**Maltotetraose**

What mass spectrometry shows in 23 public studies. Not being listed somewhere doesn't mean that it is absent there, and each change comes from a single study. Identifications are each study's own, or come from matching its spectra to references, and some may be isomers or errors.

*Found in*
- liver (Mus musculus); 4 studies
- blood plasma (Homo sapiens); 2 studies
- cecal contents (Mus musculus); 2 studies
- right ventricle (Rattus norvegicus); 2 studies
- fruit (Eriobotrya japonica); 1 study
- prostate (Homo sapiens); 1 study
- liver (Homo sapiens); 1 study
- jejunum lumen (Homo sapiens); 1 study
- feces (Homo sapiens); 1 study
- red blood cells (Homo sapiens); 1 study
- hindbrain (Mus musculus); 1 study
- lung (Mus musculus); 1 study
- cecal contents (Mus musculus with Clostridioides difficile); 1 study
- heart (Mus musculus); 1 study
- liver (Rattus norvegicus); 1 study
- hippocampus (Rattus norvegicus); 1 study
- cultured cells (Streptococcus gordonii); 1 study
- cultured cells (Streptococcus mutans); 1 study
- cultured cells (Streptococcus oralis); 1 study

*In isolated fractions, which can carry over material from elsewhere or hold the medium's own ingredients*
- egg, polar extract (Apis mellifera); 1 study

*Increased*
- 5% D-tagatose vs no D-tagatose, both with 0.2% glucose — Streptococcus gordonii DL1 cells grown in chemically defined medium with 0.2% glucose — 2.9x (n=4)
- CDAHFD for 1 week vs standard chow diet — liver of adult male C57BL/6J mice — 2.7x (n=6)
- CDAHFD for 12 weeks vs standard chow diet — liver of adult male C57BL/6J mice — 1.9x (n=6)

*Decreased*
- 30 h after C. difficile challenge vs before challenge — cecal content of cefoperazone-treated adult C57BL/6 mice — 9.8x (n=7)
- restraint stress (collected immediately) vs naive — caecal contents of adult male conventional C57BL/6J mice — 3x (n=7)
- 4T1 breast cancer (14 days) vs sham, in wild type — liver of adult female BALB/c mice — 2.6x (n=5)
- infested gallery phloem vs adjacent uninfested phloem — phloem of green ash (Fraxinus pennsylvanica) trees infested by emerald ash borer, sampled in a natural forest — 12x (n=4)